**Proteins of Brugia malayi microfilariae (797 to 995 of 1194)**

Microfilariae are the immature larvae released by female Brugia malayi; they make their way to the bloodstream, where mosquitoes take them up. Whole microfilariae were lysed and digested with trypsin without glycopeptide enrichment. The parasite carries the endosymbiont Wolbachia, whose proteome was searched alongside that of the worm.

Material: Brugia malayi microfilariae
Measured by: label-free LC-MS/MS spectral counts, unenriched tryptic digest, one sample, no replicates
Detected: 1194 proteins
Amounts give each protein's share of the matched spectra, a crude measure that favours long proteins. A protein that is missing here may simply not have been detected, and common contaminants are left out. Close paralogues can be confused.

| rank | symbol | accession | protein name | share (%) |
| --- | --- | --- | --- | --- |
| 797 | bma-ddp-1 | A0A0K0J066 | Mitochondrial import inner membrane translocase subunit | 0.029 |
| 798 | bma-wars-1 | A0A0K0JR57 | Tryptophan--tRNA ligase, cytoplasmic | 0.029 |
| 799 | Bm17992 | A0A4E9EWA4 | C6 domain-containing protein | 0.029 |
| 800 | Bm4237 | A0A0K0JDS8 | Bm4237 | 0.029 |
| 801 | Bma-hrpf-2.1 | A0A0I9N7L0 | Bm7103 | 0.029 |
| 802 | Bm1_38705 | A0A0H5SJM2 | Phosphomannomutase | 0.029 |
| 803 | Bm12868 | A0A0K0IW34 | Bm12868 | 0.029 |
| 804 | Bm5998 | A0A0H5SC40 | 2-amino-3-ketobutyrate coenzyme A ligase, mitochondrial | 0.029 |
| 805 | bma-zig-1 | A0A0I9R2T4 | Bm4365 | 0.029 |
| 806 | bma-pges-2 | A0A0K0JIJ4 | Prostaglandin E synthase 2 | 0.029 |
| 807 | bma-glrx-3 | A0A0H5S9R9 | BMA-GLRX-3 | 0.029 |
| 808 | Bm6312 | A0A0J9XLW3 | Glycogen synthase kinase-3 | 0.029 |
| 809 | bma-arrd-25 | A0A0J9XZ19 | Arrestin domain containing protein | 0.029 |
| 810 | bma-arf-5 | A0A0J9XSR3 | ADP-ribosylation factor | 0.029 |
| 811 | Bma-nars-1.5 | A0A1P6CHW0 | Asparagine--tRNA ligase, cytoplasmic | 0.029 |
| 812 | ayc1 | A1BQ67 | Acyl carrier protein | 0.029 |
| 813 | Bm9516 | A0A0J9XSG2 | Dolichyl-diphosphooligosaccharide--protein glycosyltransferase subunit STT3A | 0.029 |
| 814 | Bma-guk-1 | A0A7I4KJD2 | guanylate kinase | 0.029 |
| 815 | bma-rpn-6.1 | A0A0J9Y1C9 | BMA-RPN-6.1 | 0.029 |
| 816 | bma-rpl-26 | A0A1I9GCN2 | 60S ribosomal protein L26, putative | 0.029 |
| 817 | bma-rab-6.1 | A0A0I9N546 | BMA-RAB-6.2 | 0.029 |
| 818 | bma-rpl-23 | A0A1P6BQJ4 | Large ribosomal subunit protein uL14 | 0.029 |
| 819 | bma-ethe-1 | A0A0K0J6E1 | Persulfide dioxygenase ETHE1, mitochondrial | 0.029 |
| 820 | Bm9083 | A0A0K0JY22 | Lactoylglutathione lyase | 0.029 |
| 821 | bma-arx-1 | A0A0H5S060 | Actin-related protein 3 | 0.029 |
| 822 | Bm1692 | A0A0H5S8S4 | Bm1692 | 0.029 |
| 823 | bma-map-2 | A0A0H5SJL5 | Methionine aminopeptidase 2 | 0.029 |
| 824 | Bma-ran-3 | A0A1I9G6L6 | BMA-RAN-3, isoform c | 0.029 |
| 825 | Bma-unc-11 | A0A4E9FFF1 | ANTH domain containing protein | 0.029 |
| 826 | Bma-dnc-2 | A0A1I9G174 | BMA-DNC-2, isoform g | 0.029 |
| 827 | Bm4397 | A0A0H5S520 | Bm4397 | 0.029 |
| 828 | Bm9184 | A0A1I9G0S9 | Bm9184, isoform f | 0.029 |
| 829 | bma-rab-35 | A0A0K0JNU4 | Ras-related protein Rab-35 | 0.029 |
| 830 | Bm6962 | A0A0J9XKE0 | NADH dehydrogenase [ubiquinone] 1 alpha subcomplex subunit 2 | 0.029 |
| 831 | Bma-scav-3 | A0A4E9F492 | CD36 family protein | 0.029 |
| 832 | bma-dpy-18.2 | A0A1P6BZ71 | procollagen-proline 4-dioxygenase | 0.029 |
| 833 | Bm4225 | A0A4E9EY58 | Nucleolar protein 16 | 0.029 |
| 834 | Bma-dnj-20 | A0A4E9F807 | DnaJ homolog dnj-20 | 0.029 |
| 835 | Bma-tns-1 | A0A4E9FJH6 | Tensin, putative | 0.029 |
| 836 | bma-rpl-33.2 | A0A0J9XS33 | Large ribosomal subunit protein eL33 | 0.029 |
| 837 | bma-pfd-6 | A0A0H5SK16 | Probable prefoldin subunit 6 | 0.029 |
| 838 | bma-edc-4 | A0A0H5S4G7 | Bm6557 | 0.029 |
| 839 | bma-car-1 | A0A0J9Y0W1 | BC040823 protein, putative | 0.029 |
| 840 | bma-rps-10 | A0A0K0J8D0 | 40S ribosomal protein S10, putative | 0.029 |
| 841 | Bma-nuo-1 | A0A0K0J4J0 | NADH dehydrogenase [ubiquinone] flavoprotein 1, mitochondrial | 0.029 |
| 842 | Bma-lrp-1 | A0A1I9FZQ7 | BMA-LRP-1, isoform b | 0.029 |
| 843 | Bm3342 | A0A1P6BXG4 | Bm3342 | 0.029 |
| 844 | Bma-hars-1 | A0A0I9N5H6 | histidine--tRNA ligase | 0.029 |
| 845 | bma-vha-10 | A0A0K0IZG5 | V-type proton ATPase subunit G | 0.029 |
| 846 | Bm3796 | A0A4E9FNH6 | Major sperm protein | 0.029 |
| 847 | Bma-bub-3 | A0A1P6BLI1 | BMA-BUB-3, isoform d | 0.029 |
| 848 | bma-maoc-1 | A0A0J9XM38 | BMA-MAOC-1 | 0.029 |
| 849 | Bm13846 | A0A0H5S0S1 | Ubiquitin carboxyl-terminal hydrolase | 0.029 |
| 850 | Bm59 | A0A4E9FF08 | MFS domain-containing protein | 0.029 |
| 851 | bma-pas-2 | A0A0J9XPW0 | Proteasome subunit alpha type | 0.029 |
| 852 | Bm4759 | A0A0K0JG16 | Bm4759 | 0.029 |
| 853 | Bm1_49630 | A8QCH8 | Large ribosomal subunit protein P2 | 0.029 |
| 854 | Bm9259 | A0A0J9XQA0 | Guanine nucleotide-binding protein subunit gamma | 0.029 |
| 855 | Bm8444 | A0A4E9F226 | Cuticular collagen Bmcol-2 | 0.024 |
| 856 | Bm6960 | A0A4E9FKD2 | Positive cofactor 2 glutamine/Q-rich-associated protein, putative | 0.024 |
| 857 | Bm3528 | A0A0K0JAN7 | Bm3528 | 0.024 |
| 858 | Bma-rgs-3 | A0A4E9FDG3 | RGS domain-containing protein | 0.024 |
| 859 | Bm2837 | A0A4E9FJF8 | Uncharacterized protein | 0.024 |
| 860 | bma-cytb-5.2 | A0A0K0JLT9 | Cytochrome b5 | 0.024 |
| 861 | Bma-rpl-27 | A0A0J9Y3Y9 | 60S ribosomal protein L27 | 0.024 |
| 862 | bma-dlc-1 | A0A0K0J050 | Dynein light chain | 0.024 |
| 863 | Bm11718 | A0A4E9FK49 | Peptidase_M14 domain-containing protein | 0.024 |
| 864 | Bm8502 | A0A4E9FXX7 | Histidine acid phosphatase family protein | 0.024 |
| 865 | Bm8877 | A0A4E9F7R3 | Bm8877 | 0.024 |
| 866 | bma-rpl-35 | A0A0J9XRU7 | Large ribosomal subunit protein uL29 | 0.024 |
| 867 | Bma-aman-2 | A0A4E9FQD4 | Alpha-mannosidase | 0.024 |
| 868 | Bm13868 | A0A4E9FMK0 | cysteine desulfurase | 0.024 |
| 869 | Bma-emb-5 | A0A4E9F7P9 | Suppressor of Ty 6 homolog | 0.024 |
| 870 | bma-ama-1 | A0A0H5S9G0 | DNA-directed RNA polymerase subunit | 0.024 |
| 871 | Bm3903 | A0A0H5SHN4 | Bm3903 | 0.024 |
| 872 | Bma-unc-1 | A0A4E9EVP2 | Uncoordinated protein 1, putative | 0.024 |
| 873 | Bm9740 | A0A0I9N961 | Bm9740 | 0.024 |
| 874 | bma-snb-1 | A0A0K0JK39 | Synaptobrevin-1 | 0.024 |
| 875 | bma-ccg-1 | A0A0K0JR01 | BMA-CCG-1, isoform a | 0.024 |
| 876 | Bma-gut-2 | A0A4E9F460 | U6 snRNA-associated Sm-like protein LSm2 | 0.024 |
| 877 | Bm10493 | A0A0J9YD09 | Bm10493 | 0.024 |
| 878 | bma-rpl-36 | A1BQ66 | 60S ribosomal protein L36 | 0.024 |
| 879 | Bm6337 | A0A1I9G7K9 | Cysteine--tRNA ligase, cytoplasmic | 0.024 |
| 880 | bma-clpp-1 | A0A0H5S7U2 | ATP-dependent Clp protease proteolytic subunit | 0.024 |
| 881 | Bma-agl-1 | A0A4E9FDA3 | Glycogen debranching enzyme | 0.024 |
| 882 | bma-arx-4 | A0A0J9XR71 | Arp2/3 complex 34 kDa subunit | 0.024 |
| 883 | Bm17155 | A0A0H5S1S2 | Bm2468 | 0.024 |
| 884 | Bm13978 | A0A4E9EY54 | mannose-6-phosphate isomerase | 0.024 |
| 885 | Bm1_49345 | A0A1I9G623 | Bm12920 | 0.024 |
| 886 | Bm5016 | A0A0H5S1P7 | Xaa-Pro dipeptidase | 0.024 |
| 887 | Bma-ubxn-6 | A0A0H5SCP3 | BMA-UBXN-6 | 0.024 |
| 888 | bma-misc-1 | A0A0H5SJP7 | Mitochondrial 2-oxoglutarate/malate carrier protein | 0.024 |
| 889 | cox1 | Q8HN53 | Cytochrome c oxidase subunit 1 | 0.024 |
| 890 | Bm11223 | A0A4E9FS83 | RRM domain-containing protein | 0.024 |
| 891 | Bm1202 | A0A0J9XNS3 | Bm1202 | 0.024 |
| 892 | Bm7201 | A0A0J9XT66 | peptidyl-tRNA hydrolase | 0.024 |
| 893 | Bma-tric-1B.2 | A0A4E9FG87 | GH25683p, putative | 0.024 |
| 894 | bma-cif-1 | A0A1I9G4D4 | Eukaryotic translation initiation factor 3 subunit M | 0.024 |
| 895 | bma-gpc-2 | A0A0J9XTI0 | Guanine nucleotide-binding protein subunit gamma | 0.024 |
| 896 | bma-coq-3 | A0A0H5SAA1 | BMA-COQ-3 | 0.024 |
| 897 | A0A0H5S4J8 | A0A0H5S4J8 | Elongation of very long chain fatty acids protein | 0.024 |
| 898 | bma-gcs-1 | A0A158T1F1 | Glutamate--cysteine ligase | 0.024 |
| 899 | Bm5765 | A0A1P6C6K0 | Bm5765, isoform d | 0.024 |
| 900 | Bm4292 | A0A0K0JE06 | Bm4292 | 0.024 |
| 901 | Bm324 | A0A0J9XPL4 | Bm324 | 0.024 |
| 902 | Bm5096 | A0A0K0JHI4 | Bm5096 | 0.024 |
| 903 | bma-vha-14 | A0A0K0IZD9 | BMA-VHA-14 | 0.024 |
| 904 | Bm5135 | A0A1P6C4D6 | Bm5135, isoform d | 0.024 |
| 905 | Bm10721 | A0A1P6BHJ0 | Bm10721 | 0.024 |
| 906 | bma-let-92.2 | A0A0H5SJL1 | Serine/threonine-protein phosphatase | 0.024 |
| 907 | Bm1_36960 | A0A0K0JIQ0 | Bm5388, isoform a | 0.024 |
| 908 | bma-mlc-5 | A0A0K0JK73 | BMA-MLC-5 | 0.024 |
| 909 | Bma-larp-1 | A0A1P6C4H4 | BMA-LARP-1, isoform h | 0.024 |
| 910 | Bm18203 | A0A5S6PFE9 | Ribokinase | 0.024 |
| 911 | bma-nuo-4 | A0A0H5SNW0 | NADH dehydrogenase [ubiquinone] 1 alpha subcomplex subunit 10, mitochondrial | 0.024 |
| 912 | Bma-rps-21 | A0A1I9G276 | 40S ribosomal protein S21 | 0.024 |
| 913 | bma-seld-1 | A0A0K0JNN8 | BMA-SELD-1, isoform c | 0.024 |
| 914 | bma-hpo-18 | A0A0J9XXR1 | ATP synthase epsilon chain, mitochondrial, putative | 0.024 |
| 915 | Bm12845 | A0A0J9Y4H7 | Bm12845, isoform a | 0.024 |
| 916 | bma-mai-2 | A0A0H5S4E0 | ATPase inhibitor, mitochondrial | 0.024 |
| 917 | bma-sftb-6 | A0A0J9YA38 | Splicing factor 3B subunit 6 | 0.024 |
| 918 | Bm2964 | A0A0I9N5M5 | Bm2964 | 0.024 |
| 919 | Bm2502 | A0A1I9GEI8 | 4-hydroxyphenylpyruvate dioxygenase | 0.024 |
| 920 | bma-let-60 | A0A0K0J2J0 | small monomeric GTPase | 0.024 |
| 921 | Bma-snr-2 | A0A0I9NBF1 | Sm protein B | 0.024 |
| 922 | Bma-sup-46 | A0A0K0J5K4 | Bm2355 | 0.024 |
| 923 | Bm13984 | A0A1P6BGA4 | phenylalanine--tRNA ligase | 0.024 |
| 924 | Bma-plpp-1.1 | A0A4E9FDJ2 | AcidPPc domain-containing protein | 0.024 |
| 925 | Bma-arx-6 | A0A5S6PHW0 | Actin-related protein 2/3 complex subunit 4 | 0.024 |
| 926 | bma-sec-11 | A0A0J9Y5K5 | Signal peptidase complex catalytic subunit SEC11 | 0.024 |
| 927 | Bm1_35600 | A0A8L7SKE0 | BMA-HEH-1 | 0.024 |
| 928 | Bm1_40265 | A0A5S6PKB8 | Mannosyl-oligosaccharide glucosidase | 0.024 |
| 929 | bma-rpn-8 | A0A0K0IZC4 | 26S proteasome non-ATPase regulatory subunit 7 | 0.024 |
| 930 | bma-manf-1 | A0A0H5SHT3 | Mesencephalic astrocyte-derived neurotrophic factor homolog | 0.024 |
| 931 | bma-usp-14 | A0A1U7F451 | Ubiquitin carboxyl-terminal hydrolase | 0.024 |
| 932 | Bm3063 | A0A0J9Y4R8 | Bm3063 | 0.024 |
| 933 | bm-cdd-1 | A0A1S0QI98 | Cytidine deaminase | 0.024 |
| 934 | bma-tbca-1 | A0A0H5S4J4 | Tubulin-specific chaperone A | 0.024 |
| 935 | Bm8311 | A0A4E9FU67 | Uncharacterized protein | 0.024 |
| 936 | Bma-oig-2 | A0A0K0JN47 | BMA-OIG-2 | 0.024 |
| 937 | bma-ttr-47 | A0A0H5SPU8 | BMA-TTR-48 | 0.019 |
| 938 | Bma-cope-1 | A0A0H5SFL8 | Coatomer subunit epsilon | 0.019 |
| 939 | bma-sec-24.1 | A0A0J9Y382 | BMA-SEC-24.1, isoform b | 0.019 |
| 940 | Bma-csn-4 | A0A1P6C9C2 | COP9 signalosome complex subunit 4 | 0.019 |
| 941 | bma-rbm-42 | A0A1P6CAB8 | RNA-binding protein 42 | 0.019 |
| 942 | Bm7395 | A0A0H5S5E7 | Bm7395 | 0.019 |
| 943 | Bma-ttr-31 | A0A4E9FAF2 | Transthyretin-like family protein | 0.019 |
| 944 | Bm6239 | A0A0I9R306 | Sigma non-opioid intracellular receptor 1 | 0.019 |
| 945 | bma-rla-2 | A0A0K0JQB1 | Large ribosomal subunit protein P2 | 0.019 |
| 946 | bma-ran-4 | A0A0J9XUC7 | NTF2-related export protein | 0.019 |
| 947 | bma-men-1 | A0A0J9XR90 | Malic enzyme | 0.019 |
| 948 | Bm6331 | A0A4E9F2S4 | Bm6331 | 0.019 |
| 949 | Bm9838 | A0A4E9FLG7 | alanine transaminase | 0.019 |
| 950 | bma-ttr-51 | A0A0K0JFV0 | BMA-TTR-51 | 0.019 |
| 951 | bma-nola-3 | A0A0K0J072 | Nucleolar protein 10 | 0.019 |
| 952 | bma-prp-31 | A0A0K0IZP0 | U4/U6 small nuclear ribonucleoprotein Prp31 | 0.019 |
| 953 | Bma-pars-1.1 | A0A0K0JKQ8 | Bifunctional aminoacyl-tRNA synthetase, putative | 0.019 |
| 954 | Bm16928 | A0A0K0J2L4 | Bm16928 | 0.019 |
| 955 | Bm10156 | A0A0K0IM88 | Bm10156 | 0.019 |
| 956 | Bma-hex-1 | A0A4E9EV86 | Beta-hexosaminidase | 0.019 |
| 957 | Bma-snx-6 | A0A4E9FMV8 | Sorting nexin | 0.019 |
| 958 | Bm1_49220 | A8QC60 | RNA-splicing ligase RtcB homolog | 0.019 |
| 959 | Bma-egl-21 | A0A4E9EV63 | BMA-EGL-21 | 0.019 |
| 960 | Bma-endu-1 | A0A4E9F1E2 | Endoribonuclease | 0.019 |
| 961 | Bm7480 | A0A4E9F0Z7 | ATP-dependent RNA helicase | 0.019 |
| 962 | Bm4054 | A0A4E9F2I9 | SSD domain-containing protein | 0.019 |
| 963 | Bma-let-716 | A0A4E9F2K4 | S1 RNA binding domain containing protein | 0.019 |
| 964 | Bm5119 | A0A4E9F930 | Uncharacterized protein | 0.019 |
| 965 | Bm14 | A0A4E9FRF6 | C2H2-type domain-containing protein | 0.019 |
| 966 | Bma-ncbp-1.1 | A0A4E9EZH0 | Nuclear cap-binding protein subunit 1 | 0.019 |
| 967 | bma-rps-25 | A0A1P6C328 | 40S ribosomal protein S25 | 0.019 |
| 968 | bma-mppb-1 | A0A1P6BLX7 | Mitochondrial-processing peptidase subunit beta | 0.019 |
| 969 | Bma-lsm-7 | A0A1P6BLV4 | U6 snRNA-associated Sm-like protein LSm7 | 0.019 |
| 970 | bma-did-2 | A0A1I9GDM2 | BMA-DID-2, isoform a | 0.019 |
| 971 | Bma-dnj-10 | A0A1I9G4K9 | BMA-DNJ-10, isoform g | 0.019 |
| 972 | Bm9529 | A0A0K0JZL4 | Bm9529 | 0.019 |
| 973 | Bma-arf-6 | A0A0K0JRT7 | ADP-ribosylation factor 6 | 0.019 |
| 974 | bma-pho-8 | A0A0K0JQU1 | Bm7075 | 0.019 |
| 975 | bma-npp-13 | A0A0K0JN01 | Nuclear pore protein | 0.019 |
| 976 | Bm4373 | A0A1P6C0Z0 | Bm4373, isoform d | 0.019 |
| 977 | Bm405 | A0A1I9G1F8 | Bm405, isoform a | 0.019 |
| 978 | Bm14735 | A0A0J9XRN6 | Bm14735 | 0.019 |
| 979 | Bm10277 | A0A0H5S820 | Bm10277 | 0.019 |
| 980 | Bma-fem-2 | A0A4E9F1P8 | PPM-type phosphatase domain-containing protein | 0.019 |
| 981 | bma-dli-1 | A0A1U7F3S8 | Dynein light intermediate chain | 0.019 |
| 982 | Bm1_36830 | A0A0K0J4M6 | Bm2149 | 0.019 |
| 983 | bma-isy-1 | A0A0K0JE14 | Bm4297, isoform b | 0.019 |
| 984 | bma-rpn-10 | A0A0K0J2P8 | 26S proteasome non-ATPase regulatory subunit 4 | 0.019 |
| 985 | Bm1698 | A0A4E9FIS2 | COX6C domain-containing protein | 0.019 |
| 986 | bma-sds-22 | A0A0H5S6G0 | Bm5690 | 0.019 |
| 987 | Bma-arl-3 | A0A0H5SBQ8 | ADP-ribosylation factor-like protein 3 | 0.019 |
| 988 | Bma-dcap-1 | A0A0K0JPX4 | BMA-DCAP-1 | 0.019 |
| 989 | Bm5749 | A0A0I9N866 | Bm5749 | 0.019 |
| 990 | bma-lars-1 | A0A0J9XTF3 | leucine--tRNA ligase | 0.019 |
| 991 | bma-gei-4 | A0A0J9XUW5 | BMA-GEI-4, isoform a | 0.019 |
| 992 | Bm10453 | A0A0J9XZ03 | NAD-dependent protein deacetylase | 0.019 |
| 993 | Bm4025 | A0A0K0JCV4 | Bm4025 | 0.019 |
| 994 | Bma-npp-8 | A0A0K0JNH1 | BMA-NPP-8 | 0.019 |
| 995 | Bm6684 | A0A0K0JP74 | S-formylglutathione hydrolase | 0.019 |